CIAPIN1 Cytokine induced apoptosis inhibitor 1 in Canis lupus

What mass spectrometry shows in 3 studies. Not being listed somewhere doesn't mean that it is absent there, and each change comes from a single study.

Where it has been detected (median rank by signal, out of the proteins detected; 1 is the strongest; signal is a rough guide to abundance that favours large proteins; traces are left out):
  endothelial colony-forming cells  no. 2600 of 7200 (1 study)

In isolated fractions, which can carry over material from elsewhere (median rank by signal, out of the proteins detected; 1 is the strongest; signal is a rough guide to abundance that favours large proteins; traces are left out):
  duodenum, mucus  no. 840 of 3300 (1 study)
  proximal colon, mucus  no. 870 of 3200 (1 study)
  ileum, mucus  no. 910 of 3100 (1 study)

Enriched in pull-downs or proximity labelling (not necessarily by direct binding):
  streptavidin pull-downs of APEX2 proximity-labelled proteins from MDCK-II cells; Pals1-APEX2-EGFP with H2O2 (0 min) vs no-peroxide control: quantified only in Pals1 0 min (n=3)